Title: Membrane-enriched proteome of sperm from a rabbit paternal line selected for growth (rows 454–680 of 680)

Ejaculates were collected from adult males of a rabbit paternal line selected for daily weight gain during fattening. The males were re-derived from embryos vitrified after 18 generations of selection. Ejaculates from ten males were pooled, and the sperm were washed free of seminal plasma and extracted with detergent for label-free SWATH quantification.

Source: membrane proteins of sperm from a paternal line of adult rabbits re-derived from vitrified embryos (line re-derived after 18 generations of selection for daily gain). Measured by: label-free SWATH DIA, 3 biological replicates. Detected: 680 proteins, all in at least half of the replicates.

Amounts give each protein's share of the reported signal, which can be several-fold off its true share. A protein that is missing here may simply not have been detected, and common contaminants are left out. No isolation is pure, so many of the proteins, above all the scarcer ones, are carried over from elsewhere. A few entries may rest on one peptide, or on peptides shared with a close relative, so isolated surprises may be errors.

454. ADAM, Cellular disintegrin ADAM 6e [O19051]; 110 ppm
455. PLEKHF1, Pleckstrin homology and FYVE domain containing 1 [G1SCM9]; 110 ppm
456. ETFA, Electron transfer flavoprotein alpha subunit [G1SE12]; 110 ppm
457. FIS1, Fission, mitochondrial 1 [G1TM35]; 110 ppm
458. NPC2, NPC intracellular cholesterol transporter 2 [G1T6N3]; 110 ppm
459. PSMD13, Proteasome 26S subunit, non-ATPase 13 [U3KME2]; 110 ppm
460. FBP1, Fructose-1,6-bisphosphatase 1 [G1TH72]; 110 ppm
461. UBA6, Ubiquitin like modifier activating enzyme 6 [G1T466]; 100 ppm
462. LOC100356058, Lysozyme [G1TEB7]; 100 ppm
463. SH3BP4, SH3 domain binding protein 4 [G1U3F9]; 100 ppm
464. LAMP1, Lysosomal associated membrane protein 1 [G1TRZ2]; 100 ppm
465. DNAH6, Dynein axonemal heavy chain 6 [G1SYH9]; 100 ppm
466. ERMP1, Endoplasmic reticulum metallopeptidase 1 [U3KPE9]; 100 ppm
467. ACOT13, Acyl-CoA thioesterase 13 [G1T641]; 100 ppm
468. PLCZ1, Phosphoinositide phospholipase C [G1TU75]; 100 ppm
469. UNC45A, Unc-45 myosin chaperone A [G1T643]; 99 ppm
470. MYH10, Uncharacterized protein [G1TC33]; 98 ppm
471. EFHC1, EF-hand domain containing 1 [G1T2L0]; 98 ppm
472. CARMIL1, Capping protein regulator and myosin 1 linker 1 [G1T6Z1]; 97 ppm
473. GALC, Galactosylceramidase [G1SWZ5]; 97 ppm
474. SPECC1, Sperm antigen with calponin homology and coiled-coil domains 1 [G1TZ40]; 97 ppm
475. VPS37B, VPS37B, ESCRT-I subunit [G1SLU0]; 97 ppm
476. TXNRD1, Thioredoxin reductase 1 [G1SKS9]; 96 ppm
477. LIPI, Lipase I [G1T6H7]; 95 ppm
478. EGF, Pro-epidermal growth factor [G1TBJ6]; 95 ppm
479. TFAM, Transcription factor A, mitochondrial [G1T7C0]; 94 ppm
480. BLVRB, Biliverdin reductase B [G1SIB6]; 94 ppm
481. HBZ_1, Zeta globin (Predicted) [B8K131]; 93 ppm
482. CFAP43, Cilia and flagella associated protein 43 [G1SVP3]; 93 ppm
483. MLEC, Malectin [G1U070]; 92 ppm
484. GLG1, Golgi glycoprotein 1 [G1SJQ2]; 91 ppm
485. PSMD1, Proteasome 26S subunit, non-ATPase 1 [G1SVF2]; 89 ppm
486. CHORDC1, Cysteine and histidine rich domain containing 1 [G1T6T5]; 89 ppm
487. SCAMP2, Secretory carrier-associated membrane protein [G1SK49]; 89 ppm
488. DPP3, Dipeptidyl peptidase 3 [G1TPL7]; 88 ppm
489. FBP2, Fructose-1,6-bisphosphatase isozyme 2 [G1SZL4]; 87 ppm
490. CCDC63, Coiled-coil domain containing 63 [G1U3I1]; 86 ppm
491. HIBCH, 3-hydroxyisobutyryl-CoA hydrolase, mitochondrial [G1SP32]; 86 ppm
492. ITGAM, Integrin subunit alpha M [G1SFQ4]; 85 ppm
493. LOC108178113, ATP synthase F(0) complex subunit e, mitochondrial [G1U6B4]; 85 ppm
494. ERP29, Endoplasmic reticulum resident protein 29 [G1SSL0]; 85 ppm
495. ZC3HAV1, Poly [ADP-ribose] polymerase [U3KN58]; 85 ppm
496. RNPEP, Arginyl aminopeptidase [G1TWU9]; 85 ppm
497. ASRGL1, Asparaginase like 1 [G1SPY4]; 85 ppm
498. GSN, Gelsolin [G1U9R8]; 85 ppm
499. ANPEP, Aminopeptidase N [P15541]; 82 ppm
500. MPST, Sulfurtransferase [G1TED0]; 82 ppm
501. PHGDH, D-3-phosphoglycerate dehydrogenase [G1SPL1]; 82 ppm
502. LOC100358094, Phospholipid-transporting ATPase [G1TVK5]; 81 ppm
503. KIAA1211L, KIAA1211 like [G1SXD1]; 81 ppm
504. SLC1A4, Solute carrier family 1 member 4 [G1T017]; 80 ppm
505. LOC100347041, Ig-like domain-containing protein [G1SWR3]; 79 ppm
506. U3KMX9, GP-PDE domain-containing protein; 78 ppm
507. MT-ND4, NADH-ubiquinone oxidoreductase chain 4 [O79436]; 78 ppm
508. CLMN, Calmin [G1T054]; 78 ppm
509. C17orf98, Chromosome 17 open reading frame 98 [G1TPE9]; 78 ppm
510. DONSON, Downstream neighbor of SON [G1SKL5]; 78 ppm
511. CHDH, Choline dehydrogenase [G1SWH6]; 77 ppm
512. DNAH2, Dynein axonemal heavy chain 2 [G1TV13]; 77 ppm
513. GDPD1, Glycerophosphodiester phosphodiesterase domain containing 1 [G1T4R5]; 77 ppm
514. PRSS37, Protease, serine 37 [G1SQE3]; 77 ppm
515. Q08863, Glutathione S-transferase alpha I; 76 ppm
516. PAOX, Polyamine oxidase [G1SDD7]; 74 ppm
517. G1TLE3, Phosphoglycerate kinase; 74 ppm
518. G1T5Z2, Uncharacterized protein; 74 ppm
519. COMMD3, COMM domain containing 3 [G1SYY4]; 72 ppm
520. OGDH, Oxoglutarate dehydrogenase [G1SHI9]; 72 ppm
521. IQGAP2, IQ motif containing GTPase activating protein 2 [G1TKE7]; 71 ppm
522. PTPRC, Protein tyrosine phosphatase, receptor type C [G1T2D8]; 71 ppm
523. SORL1, Sortilin-related receptor [G1T165]; 70 ppm
524. CRISP1, Cysteine rich secretory protein 1 [G1TN97]; 69 ppm
525. DNAL1, Dynein axonemal light chain 1 [G1SSQ9]; 68 ppm
526. NDUFB11, NADH:ubiquinone oxidoreductase subunit B11 [G1SV04]; 68 ppm
527. SERPINB1, Serpin family B member 1 [G1SN67]; 68 ppm
528. PDLIM2, Uncharacterized protein [G1TLY0]; 67 ppm
529. DIAPH1, Diaphanous related formin 1 [G1SMX4]; 66 ppm
530. A0A1Y1B9K3, IgM light chain; 66 ppm
531. SPINT4, Serine peptidase inhibitor, Kunitz type 4 [G1T2Q5]; 66 ppm
532. G1U005, Uncharacterized protein; 66 ppm
533. ITGB2, Integrin beta [G1T1H9]; 66 ppm
534. CSRP1, Cysteine and glycine rich protein 1 [G1SZ00]; 65 ppm
535. SRI, Sorcin [G1T9I4]; 64 ppm
536. C4BPA, Complement component 4 binding protein alpha [G1T7A2]; 63 ppm
537. PRSS54, Protease, serine 54 [G1TEZ7]; 63 ppm
538. LOC100359206, Uncharacterized protein [G1U4K9]; 63 ppm
539. ITPK1, Inositol-tetrakisphosphate 1-kinase [G1SF76]; 63 ppm
540. HYDIN, HYDIN, axonemal central pair apparatus protein [G1T0P3]; 62 ppm
541. SLC3A2, 4F2 cell-surface antigen heavy chain [A0A140TAV7]; 62 ppm
542. DARS, Aspartyl-tRNA synthetase [G1T846]; 61 ppm
543. ADGB, Androglobin [G1U3K5]; 61 ppm
544. NSFL1C, NSFL1 cofactor [G1T3Z2]; 61 ppm
545. C19orf12, Chromosome 19 open reading frame 12 [G1SIH6]; 60 ppm
546. LPCAT3, Lysophosphatidylcholine acyltransferase 3 [G1T7G3]; 60 ppm
547. G1SP69, Fibronectin type-II domain-containing protein; 60 ppm
548. ATXN10, Uncharacterized protein [G1SSN5]; 59 ppm
549. TMEM5, Transmembrane protein 5 [G1TV41]; 58 ppm
550. NUDT2, Nudix hydrolase 2 [G1SQK3]; 57 ppm
551. MVP, Major vault protein [G1SVM1]; 56 ppm
552. G1SU87, Uncharacterized protein; 56 ppm
553. ART3, NAD(P)(+)--arginine ADP-ribosyltransferase [G1SJK3]; 56 ppm
554. PEPD, Peptidase D [G1TCW5]; 55 ppm
555. UQCRB, Cytochrome b-c1 complex subunit 7 [G1SUH5]; 54 ppm
556. PSME4, Uncharacterized protein [U3KP50]; 54 ppm
557. CAPZA3, Capping actin protein of muscle Z-line alpha subunit 3 [G1T7V9]; 53 ppm
558. Q28659, Fertilin alpha subunit; 53 ppm
559. ACSS2, Acyl-CoA synthetase short chain family member 2 [G1SH60]; 53 ppm
560. ENTPD1, Uncharacterized protein [G1T3U7]; 53 ppm
561. G1TWV1, Uncharacterized protein; 52 ppm
562. PRSS58, Protease, serine 58 [G1SD74]; 52 ppm
563. WRB, Tryptophan rich basic protein (Predicted) [B7NZB0]; 52 ppm
564. EEF1E1, Uncharacterized protein [G1T3M5]; 52 ppm
565. GSTO2, Glutathione S-transferase omega 2 [G1SVQ0]; 51 ppm
566. C1orf194, Chromosome 1 open reading frame 194 [G1SVG7]; 51 ppm
567. RAM1, Ribonuclease A M1 [W0UVE6]; 50 ppm
568. MECR, Mitochondrial trans-2-enoyl-CoA reductase [U3KN23]; 50 ppm
569. THNSL1, Threonine synthase like 1 [G1T435]; 49 ppm
570. SSC4D, Scavenger receptor cysteine rich family member with 4 domains [G1TC14]; 49 ppm
571. RPL4, Large ribosomal subunit protein uL4 [G1SVW5]; 49 ppm
572. LOC100356070, Profilin [G1TQC1]; 47 ppm
573. MOCOS, Molybdenum cofactor sulfurase [G1SDV9]; 46 ppm
574. CFAP57, Cilia and flagella associated protein 57 [G1SN80]; 45 ppm
575. CCDC39, Coiled-coil domain containing 39 [G1SE48]; 44 ppm
576. UGGT2, UDP-glucose glycoprotein glucosyltransferase 2 [G1TE39]; 44 ppm
577. NDUFB5, Uncharacterized protein [G1TEN5]; 44 ppm
578. TOMM34, Translocase of outer mitochondrial membrane 34 [G1SIU6]; 43 ppm
579. G1SG57, Glomulin, FKBP associated protein; 43 ppm
580. TIGAR, TP53 induced glycolysis regulatory phosphatase [G1SGH3]; 43 ppm
581. C12H6orf165, Cilia- and flagella-associated protein 206 [G1SFL1]; 43 ppm
582. CAT, Catalase [G1T6W7]; 42 ppm
583. BOLA2B, BolA family member 2 [G1STB1]; 41 ppm
584. PMVK, Phosphomevalonate kinase [G1TB13]; 41 ppm
585. PRKCD, Protein kinase C delta [Q5I6U5]; 40 ppm
586. LOC100009551, Carboxylic ester hydrolase [G1SRL5]; 40 ppm
587. B2M, Beta-2-microglobulin [G1TD13]; 39 ppm
588. RABGGTA, Rab geranylgeranyltransferase alpha subunit [G1SIN7]; 39 ppm
589. ATP6AP2, ATPase H+ transporting accessory protein 2 [G1T923]; 39 ppm
590. G1TMG7, Uncharacterized protein; 39 ppm
591. TOM1, Target of myb1 membrane trafficking protein [U3KM53]; 38 ppm
592. PSMD5, Proteasome 26S subunit, non-ATPase 5 [G1SPD2]; 38 ppm
593. LOC100353262, ABC transporter domain-containing protein [G1U2P8]; 37 ppm
594. LOC100359341, D-dopachrome decarboxylase [G1U2E9]; 37 ppm
595. PM20D1, Peptidase M20 domain containing 1 [G1SD99]; 37 ppm
596. GAK, Cyclin G associated kinase [G1SIP7]; 37 ppm
597. TMEM256, Uncharacterized protein [G1SP49]; 37 ppm
598. CD109, CD109 molecule [G1SR15]; 37 ppm
599. SPTAN1, Spectrin alpha, non-erythrocytic 1 [G1T346]; 37 ppm
600. ADAM6, Cellular disintegrin ADAM 6d [G1TIZ8]; 35 ppm
601. PDIA4, Protein disulfide-isomerase [G1SFV1]; 35 ppm
602. KRT18, Uncharacterized protein [G1U758]; 35 ppm
603. G1TMV8, ABC transporter domain-containing protein; 34 ppm
604. SMPDL3A, Sphingomyelin phosphodiesterase acid like 3A [G1SFK1]; 34 ppm
605. CD59, CD59 glycoprotein [G1THU6]; 33 ppm
606. LOC100340967, glutathione transferase [G1SN46]; 33 ppm
607. CARS, Cysteinyl-tRNA synthetase [G1SWD9]; 32 ppm
608. FTMT, Ferritin [G1TNP8]; 31 ppm
609. NASP, Nuclear autoantigenic sperm protein [G1U8I5]; 31 ppm
610. G1T454, EDR1/CTR1/ARMC3-like peptidase-like domain-containing protein; 31 ppm
611. SPAG9, Sperm associated antigen 9 [G1SE51]; 30 ppm
612. G1U7K4, AHNAK nucleoprotein; 30 ppm
613. G1U752, Large ribosomal subunit protein uL6; 29 ppm
614. TEPP, Testis, prostate and placenta expressed [G1T0I4]; 27 ppm
615. NDUFC2, NADH dehydrogenase [ubiquinone] 1 subunit C2 [G1SEF1]; 26 ppm
616. GLB1, Uncharacterized protein [G1SPR5]; 26 ppm
617. A0A1Y1BG72, IgG heavy chain VDJ region; 26 ppm
618. ALPL, Alkaline phosphatase [G1SLU6]; 26 ppm
619. LOC100350471, Orphan sodium- and chloride-dependent neurotransmitter transporter NTT5 [G1U279]; 26 ppm
620. ADCY10, Adenylate cyclase type 10 [G1SH64]; 24 ppm
621. DNAI1, Dynein axonemal intermediate chain 1 [G1T982]; 23 ppm
622. HACD3, Very-long-chain (3R)-3-hydroxyacyl-CoA dehydratase [G1ST81]; 23 ppm
623. CNP, 2',3'-cyclic nucleotide 3' phosphodiesterase [G1T512]; 23 ppm
624. ESD, S-formylglutathione hydrolase [G1SYA5]; 22 ppm
625. LOC100346772, Alpha-mannosidase [G1T8S8]; 22 ppm
626. LTN1, Listerin E3 ubiquitin protein ligase 1 [G1T2N2]; 22 ppm
627. Q307R1, Peptidyl-prolyl cis-trans isomerase; 21 ppm
628. CAPG, Capping actin protein, gelsolin like [G1SHB9]; 21 ppm
629. LOC100009134, Mammalian defensins domain-containing protein [G1U846]; 21 ppm
630. LOC100344521, ADAM metallopeptidase domain 20 [G1TIB8]; 20 ppm
631. LOC100358067, ADAM metallopeptidase domain 20 [G1TZR0]; 20 ppm
632. CRISP2, Cysteine rich secretory protein 2 [G1TFA5]; 20 ppm
633. SLC26A8, Testis anion transporter 1 [G1T841]; 20 ppm
634. G1U6P5, Ig-like domain-containing protein; 19 ppm
635. G1TUN7, Uncharacterized protein; 18 ppm
636. BCAP31, B-cell receptor associated protein 31 [G1TER3]; 18 ppm
637. GUSB, Beta-glucuronidase [G1SL41]; 17 ppm
638. CFAP61, Cilia and flagella associated protein 61 [G1T9L3]; 17 ppm
639. ELAPOR1, Endosome/lysosome-associated apoptosis and autophagy regulator 1 [G1SVH9]; 17 ppm
640. G1U2G5, Transporter; 16 ppm
641. G1SQD7, Cilia- and flagella-associated protein 206; 16 ppm
642. ABCB7, ATP binding cassette subfamily B member 7 [G1TCH9]; 15 ppm
643. GSTO1, Glutathione S-transferase omega 1 [G1SVP7]; 15 ppm
644. PKDREJ, Uncharacterized protein [G1SX22]; 14 ppm
645. ABCG8, ATP binding cassette subfamily G member 8 [G1T8L3]; 14 ppm
646. NUB1, Negative regulator of ubiquitin like proteins 1 [G1SKY1]; 14 ppm
647. U3KNP4, Uncharacterized protein; 12 ppm
648. AKAP12, A-kinase anchoring protein 12 [G1SI22]; 12 ppm
649. G1TLV7, Phospholipid scramblase; 12 ppm
650. PRSS45, Uncharacterized protein [G1U3I4]; 12 ppm
651. Q95MN3, Gp91-phox; 10 ppm
652. LOC103347026, Uncharacterized protein [U3KNW5]; 10 ppm
653. AIF1L, Allograft inflammatory factor 1 like [G1TZJ5]; 10 ppm
654. C4H12orf55, Cilia and flagella associated protein 54 [G1T6E1]; 10 ppm
655. G1TGT6, Immunoglobulin domain-containing protein; 9 ppm
656. SHCBP1L, SHC binding and spindle associated 1 like [G1SJU7]; 8.9 ppm
657. AOX4, Aldehyde oxidase 4 [G1TY33]; 8.6 ppm
658. CA2, Carbonic anhydrase 2 [P00919]; 8.6 ppm
659. SLC29A1, Solute carrier family 29 member 1 (Augustine blood group) [G1SJV6]; 8.6 ppm
660. GGCT, Uncharacterized protein [G1SNK5]; 8.3 ppm
661. PTGR1, Prostaglandin reductase 1 [G1TNX7]; 7.4 ppm
662. TXNRD3, Thioredoxin reductase 3 [U3KLZ4]; 6.9 ppm
663. ADAM29, Uncharacterized protein [G1U0P5]; 6.9 ppm
664. SPATA4, Spermatogenesis associated 4 [G1T5N8]; 6.7 ppm
665. USP14, Ubiquitin carboxyl-terminal hydrolase 14 [P40826]; 6.7 ppm
666. AGFG2, ArfGAP with FG repeats 2 [G1SVK2]; 6.2 ppm
667. BCAP29, Uncharacterized protein [G1TPZ4]; 6.2 ppm
668. TMEM247, Transmembrane protein 247 [G1U6D9]; 6.1 ppm
669. FN1, Fibronectin [Q28749]; 5.7 ppm
670. GC, Vitamin D-binding protein [G1SU82]; 5.2 ppm
671. ANXA3, Annexin [G1TEM7]; 4.7 ppm
672. P01870, Ig gamma chain C region; 4.2 ppm
673. G1TTF3, ADAM metallopeptidase domain 18; 3.9 ppm
674. LOC103352161, ADAM metallopeptidase domain 32 [G1TI05]; 3.7 ppm
675. FAM71C, Family with sequence similarity 71 member C [G1T259]; 2.2 ppm
676. QPCT, Glutaminyl-peptide cyclotransferase [G1ST02]; 2.2 ppm
677. ATP6V1E2, ATPase H+ transporting V1 subunit E2 [G1TIW5]; 2.1 ppm
678. SLC7A4, Solute carrier family 7 member 4 [G1T7Y4]; 1.9 ppm
679. CRABP2, Cellular retinoic acid binding protein 2 [G1SSL3]; 1.9 ppm
680. TTR, Transthyretin [G1TDI4]; 1.1 ppm